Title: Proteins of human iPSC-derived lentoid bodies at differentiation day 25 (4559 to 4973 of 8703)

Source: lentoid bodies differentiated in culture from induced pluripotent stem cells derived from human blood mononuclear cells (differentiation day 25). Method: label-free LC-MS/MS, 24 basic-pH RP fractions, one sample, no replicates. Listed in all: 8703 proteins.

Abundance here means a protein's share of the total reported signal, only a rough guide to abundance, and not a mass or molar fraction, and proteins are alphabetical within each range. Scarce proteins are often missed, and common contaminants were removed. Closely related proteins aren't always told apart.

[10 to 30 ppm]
AAGAB
ABI2
ACOT8
ADAM12
ADISSP
AFF4
AGR2
AGTRAP
ALG6
ALG8
ALG9
ANAPC4
ANO1
AP5B1
AP5Z1
ARHGAP31
ARL14EP
ARMC10
ARSL
ARVCF
ASAP3
ATAD2B
ATG2B
ATP9A
ATRN
ATXN7L3B
BAZ2A
BCHE
BCKDK
BET1
BLOC1S5
BOD1
BOLA1
BRAP
BRK1
BST2
C2CD5
C2orf49
C5orf22
CAB39L
CALCOCO2
CAMKK2
CAMLG
CANT1
CASP7
CBLL1
CBX2
CCDC134
CCDC3
CCDC43
CCDC90B
CCM2
CD82
CD93
CDIPT
CDK18
CDKN1A
CELF2
CENPT
CEP128
CEP131
CEP41
CHCHD5
CHKA
CHKB
CHMP3
CHMP6
CHST14
CHURC1
CIP2A
CLCN5
CLSTN3
CNOT11
COBLL1
COPZ2
COX20
COX6A1
CPT1A
CRTC2
CRYBG3
CSNK1G3
CTU1
CUSTOS
CUTC
CXorf38
CXXC1
DCK
DCUN1D5
DDX19B
DDX31
DEGS1
DENND6A
DGAT1
DHX33
DMXL2
DNAAF10
DNAJB6
DOCK4
DPH2
DPP8
DSC2
DUS2
EFNB3
EGLN1
EMC3
EMSY
ENPEP
EP300
EPHX2
ERCC4
ERCC5
ERI1
ETV6
EVA1B
EVI5L
EVL
EXT2
EXTL2
EXTL3
FADS1
FAF1
FAM118B
FAM171A1
FARP2
FAT4
FBXW8
FCSK
FEZ2
FGFR1
FHIP2B
FIBP
FMC1
FNBP4
FST
FZD2
GASK1B
GFER
GIMAP8
GLT8D2
GSTCD
GSTT1
GTF2H4
HACL1
HMG20A
HSPA4L
HSPB8
IFIT1
IFITM2
IFT56
INTS14
IQGAP3
IQSEC2
ISCU
ITFG2
ITGA6
ITM2B
ITPK1
KANSL3
KAT8
KATNAL1
KATNB1
KCP
KDM5A
KDM5B
KEAP1
KHNYN
KIAA0319L
KIF11
KIF22
KMT2B
KMT2D
KYNU
LDB1
LDB2
LENG8
LIMK1
LLGL2
LLPH
LRCH4
LRRC14
LSAMP
LYN
LYRM4
LYRM7
MAGED1
MAIP1
MAP2K3
MAP2K7
MAP3K7
MAP4K3
MAPK12
MAPK13
MBD1
MBNL1
MCAT
MED16
MEN1
MERTK
MFHAS1
MGRN1
MIEN1
MMGT1
MORC2
MRPL14
MRPL17
MRPL40
MRPS16
MRPS25
MSRB2
MTHFR
MTHFS
MTHFSD
MTIF2
MTMR2
MTPAP
MVB12B
MYO10
MYO9A
NADSYN1
NAT1
NBEA
NCKIPSD
NDE1
NDUFA6
NDUFAF4
NDUFB11
NEDD4L
NEDD8
NFATC1
NISCH
NLRX1
NME7
NMNAT1
NOL7
NOP53
NRF1
NSD3
NUDCD2
NUDT11
NUFIP1
ORC5
OTUD4
OTUD6B
OXSM
P3H2
PARS2
PCDH18
PCDHGC3
PDCD7
PDE4DIP
PDXP
PFKFB3
PGGT1B
PHF14
PHF2
PI4KB
PIAS4
PIK3CA
PLEKHG3
PNPO
POLA2
POLR1B
POLR2M
POLR3C
POMP
POU2F1/POU2F3
PPP2R5C
PPP3CB
PPT2
PRKCE
PRMT3
PRND
PRPS2
PRPSAP1
PRR12
PTPN14
PXK
RAB11FIP1
RAB11FIP5
RAB9A
RABGAP1L
RABIF
RAF1
RASA2
RBM7
RBMS2
RDH13
RETREG2
REXO4
RGPD3
RHBDF1
RIC1
RNF123
RPAP2
RRAS2
RTKN
RUFY3
RXRB
S100A9
SALL4
SAMSN1
SBF2
SCAMP1
SCAMP4
SCD5
SDC4
SDE2
SDHD
SEC14L2
SERPING1
SERPINI1
SETD2
SHFL
SIN3B
SIPA1
SLC30A7
SLC38A7
SLC39A14
SLC44A1
SLC9A1
SLC9A6
SMAP2
SMARCAL1
SMG5
SMIM20
SMYD3
SNTB1
SOD3
SOWAHC
SPATA13
SPICE1
SPRYD7
SRCAP
SSH1
STX18
STX2
STX3
STXBP6
SUDS3
SUFU
SULT1A4/SULT1A3
SUPT7L
SYDE1
SYNJ2
TAB2
TACC1
TACC2
TAF4
TANK
TBC1D17
TCEAL4
TCF4
TDRD7
TECPR1
TEX30
TGFBR2
THEM6
THNSL1
THOC7
THSD7A
TLE3
TM9SF1
TMEM131
TMEM192
TMEM63B
TOX4
TP53BP2
TPBG
TRAPPC10
TRIM22
TRIM71
TRMT6
TRMT61A
TRPV2
TRUB1
TRUB2
TSC22D1
TSSC4
TTC3
TTC31
TTC4
TTC5
TUBGCP4
TXLNG
TXN2
TXNDC15
TXNRD2
UBE2T
UBL7
UHRF2
UQCRQ
URB2
USP25
USP6NL
VAMP7
VASH1
VCAM1
VEZT
VMP1
VPS37A
VPS72
WDR45B
WDTC1
YIPF6
ZBTB40
ZC3H13
ZDHHC13
ZFAND1
ZFYVE1
ZGPAT
ZNF24
ZNF281
ZNF384
ZNF687
ZSCAN18